Biopterin

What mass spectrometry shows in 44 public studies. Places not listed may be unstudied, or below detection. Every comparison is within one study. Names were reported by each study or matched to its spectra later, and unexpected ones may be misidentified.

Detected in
- urine (Homo sapiens) | 7 studies
- blood plasma (Mus musculus) | 6 studies
- blood serum (Mus musculus) | 5 studies
- cultured cells (Synechococcus elongatus) | 4 studies
- lung (Mus musculus) | 2 studies
- feces (Mus musculus) | 2 studies
- colon contents (Mus musculus) | 2 studies
- cecal contents (Mus musculus) | 2 studies
- skeletal muscle (Bos taurus) | 1 study
- whole animal (Caenorhabditis elegans) | 1 study
- cultured cells (Calothrix sp.) | 1 study
- MDCK cells (Canis lupus familiaris) | 1 study
- cultured cells (Chlorogloeopsis fritschii) | 1 study
- head (Drosophila melanogaster) | 1 study
- cultured cells (Fischerella muscicola) | 1 study
- breast milk (Homo sapiens) | 1 study
- meconium (Homo sapiens) | 1 study
- vaginal fluid (Homo sapiens) | 1 study
- pancreas (Homo sapiens) | 1 study
- liver (Homo sapiens) | 1 study
- feces (Homo sapiens) | 1 study
- blood (Homo sapiens) | 1 study
- blood plasma (Homo sapiens) | 1 study
- thyroid (Homo sapiens) | 1 study
- whole insects (Insecta) | 1 study
- liver (Macaca fascicularis) | 1 study
- hepatic portal vein serum (Macaca fascicularis) | 1 study
- cultured cells (Mastigocladus laminosus) | 1 study
- blood plasma (Mus musculus with Plasmodium chabaudi) | 1 study
- cecum (Mus musculus with Escherichia coli) | 1 study
- colon mucosa (Mus musculus) | 1 study
- stomach contents (Mus musculus) | 1 study
- proximal small intestine contents (Mus musculus) | 1 study
- distal small intestine contents (Mus musculus) | 1 study
- cerebral cortex (Mus musculus) | 1 study
- CD4+ T cells (Mus musculus) | 1 study
- cultured cells (Phormidium molle) | 1 study
- hypothalamus (Rattus norvegicus) | 1 study
- kidney (Rattus norvegicus) | 1 study
- colon (Rattus norvegicus) | 1 study
- spleen (Rattus norvegicus) | 1 study
- ovary (Rattus norvegicus) | 1 study
- lung (Rattus norvegicus) | 1 study
- small intestine (Rattus norvegicus) | 1 study
- liver (Rattus norvegicus) | 1 study
- white adipose tissue (Rattus norvegicus) | 1 study
- vena cava (Rattus norvegicus) | 1 study
- blood plasma (Rattus norvegicus) | 1 study
- cultured cells (Synechococcus sp. PCC 7502) | 1 study
- feces (microbial community with Homo sapiens) | 1 study

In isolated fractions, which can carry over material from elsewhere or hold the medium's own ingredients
- cultured cells, culture medium (Desmonostoc sp. PCC 7906) | 1 study
- HT-29 cells, culture medium (Homo sapiens) | 1 study
- Caco-2 cells, culture medium (Homo sapiens) | 1 study
- cultured cells, culture medium (Nostoc punctiforme) | 1 study
- cultured cells, culture medium (Synechococcus sp.) | 1 study
- stromatolite barrage pool water, dissolved organic matter (microbial community) | 1 study

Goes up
- luminal contents of the distal small intestine of C57BL/6 mice; amoxicillin vs vehicle: 4.9× (n=6)
- luminal contents of the mid small intestine of C57BL/6 mice; amoxicillin vs vehicle: 2.8× (n=6)

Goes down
- in vitro differentiated CD4+ T cells from wild-type C57BL/6 mice; Th17 conditions vs no added cytokines, wild type: 69× (n=3)
- luminal contents of the cecum of C57BL/6 mice; amoxicillin vs vehicle: 2.2× (n=6)
- stool of people with primary Clostridioides difficile infection; week 2 vs week 1 after diagnosis: 1.9× (n=46)
- stool of people with primary Clostridioides difficile infection; week 4 vs week 1 after diagnosis: 2.5× (n=36)
- feces of adult male C57BL/6 mice; Altered Schaedler flora colonization vs germ-free: 1.5× (n=6)
- feces of adult male C57BL/6 mice; specific pathogen free microbiota vs germ-free: 18× (n=6)
- heads of adult Drosophila melanogaster; glial Ak1 knockdown vs control: 2× (n=3)